## Pseudomonas putida rsfS (Ribosomal silencing factor RsfS) [Q88DL6]

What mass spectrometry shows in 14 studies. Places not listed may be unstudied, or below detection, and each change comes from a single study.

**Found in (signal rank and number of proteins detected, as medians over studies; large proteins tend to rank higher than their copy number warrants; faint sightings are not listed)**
• cultured cells | rank 580 of 2000 (14 studies, middle half 480 to 670)

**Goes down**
• glucose with acetate vs glucose alone, in Pseudomonas putida KT2440 wild-type strain cultures: 1.6-fold (n=3)
• CRISPRi of PP_0226, PP_0597, PP_4678 vs control strain, in Pseudomonas putida KT2440 cultures: 2.8-fold (n=3)
• 0.2 mM NaF vs no NaF in crcB deletion, in Pseudomonas putida KT2440 cells in early exponential growth: 1.5-fold (n=3)